== SMIM24 (Small integral membrane protein 24), Homo sapiens [O75264] ==

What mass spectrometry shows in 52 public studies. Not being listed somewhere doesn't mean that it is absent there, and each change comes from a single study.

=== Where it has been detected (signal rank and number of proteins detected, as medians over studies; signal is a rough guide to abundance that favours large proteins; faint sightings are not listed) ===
  jejunal enterocytes | no. 200 of 6200 (1 study)
  intestine | no. 130 of 2200 (1 study)
  jejunal mucosa | no. 230 of 6400 (1 study)
  duodenum | no. 270 of 1300 (2 studies, 170 to 370)
  ileum | no. 590 of 3500 (1 study)
  ileal surface epithelium | no. 430 of 1100 (1 study)
  kidney cortex | no. 950 of 4600 (2 studies, 660 to 1200)
  mobilized peripheral blood CD34+ cells | no. 1300 of 8300 (1 study)
  LOUCY cells | no. 960 of 3600 (1 study)
  PEER cells | no. 950 of 3400 (1 study)
  KG-1a cells | no. 1400 of 6000 (1 study)
  amniotic fluid | no. 790 of 1700 (2 studies, 440 to 1200)
  kidney | no. 1000 of 2800 (8 studies, middle half 940 to 1100)
  terminal ileum | no. 800 of 1500 (1 study)
  kidney tubulointerstitium | no. 1700 of 6800 (1 study)
  leukemic stem/progenitor cells | no. 1900 of 7800 (1 study)
  CCRF-CEM cells | no. 1400 of 3600 (1 study)
  CD34+ hematopoietic stem/progenitor cells | no. 2000 of 7000 (1 study)
  KG-1 cells | no. 1900 of 6000 (1 study)
  P12-ICHIKAWA cells | no. 1400 of 3300 (1 study)
  intestinal organoid monolayers (Homo sapiens with microbial community) | no. 2000 of 6300 (1 study)
  kidney tubules | no. 1800 of 5000 (1 study)
  peripheral blood leukocytes | no. 1800 of 4100 (1 study)
  thymus | no. 1500 of 3100 (1 study)
  urine | no. 1400 of 2400 (2 studies, 1200 to 1600)
  ME-1 cells | no. 2200 of 5800 (1 study)
  Jurkat cells | no. 2600 of 6500 (5 studies, 2000 to 3600)
  blood neutrophils | no. 2500 of 4400 (2 studies, 2300 to 2800)
  Kasumi-1 cells | no. 3000 of 5200 (2 studies, 2300 to 3600)
  RS4;11 cells | no. 3300 of 5800 (1 study)
  sperm | no. 3400 of 5000 (1 study)

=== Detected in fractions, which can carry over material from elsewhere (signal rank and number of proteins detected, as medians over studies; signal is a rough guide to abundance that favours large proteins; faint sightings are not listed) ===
  amniotic fluid, extracellular vesicles | no. 170 of 3400 (3 studies, 130 to 230)
  KG-1a cells, SMA-resistant membranes | no. 340 of 2700 (1 study)
  urine, extracellular vesicles | no. 510 of 1700 (3 studies, 220 to 750)

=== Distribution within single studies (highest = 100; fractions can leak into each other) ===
  KG-1a cells 100, KG-1 cells 61, ME-1 cells 49, RS4;11 cells 21, down to UT-7 cells 5
  MOLT-13 cells 100, BE-13 cells 86, MOLT-14 cells 76, RPMI-8402 cells 69, down to MHH-CALL-3 cells 10

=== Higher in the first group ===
  human induced pluripotent stem cells 201B7 vs human dermal fibroblasts HDF1388 in culture; iPSC 201B7 vs parental dermal fibroblasts: quantified only in iPSC (n=3)
  human jejunal enteroids derived from adult stem cells; basal-out suspension culture vs Matrigel culture, both in differentiation medium for 6 days: 41× (n=4)
  human jejunal enteroids derived from adult stem cells; apical-out suspension culture vs Matrigel culture, both in differentiation medium for 6 days: 170× (n=4)
  human SU-DHL-6 diffuse large B cell lymphoma cells; DOT1L inhibitor plus EZH2 inhibitor vs DMSO: 1.7× (n=4)
  human SW1222 colorectal cancer cells; acidic pH 6.4 vs pH 7.4, both in hypoxia: 2.1× (n=3)

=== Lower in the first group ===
  extracellular vesicles isolated from human amniotic fluid; term vs second trimester gestation: 49× (n=6)
  human Calu-3 lung adenocarcinoma cells; ancestral SARS-CoV-2 (3 days) vs UV-inactivated ancestral virus: 2.1× (n=3)
  human Calu-3 lung adenocarcinoma cells; ancestral SARS-CoV-2 (3 days) vs not infected: 2.2× (n=3)
  human Calu-3 lung adenocarcinoma cells; alpha variant SARS-CoV-2 (3 days) vs not infected: 2.9× (n=3)
  human induced pluripotent stem cells differentiated into keratinocytes in culture; day 17 of differentiation vs day 0: quantified only in Day 0 (n=5)
  adjacent non-tumour kidney tissue from patients with chromophobe renal cell carcinoma; chromophobe renal cell carcinoma tumour vs adjacent healthy kidney tissue: 15× (n=10)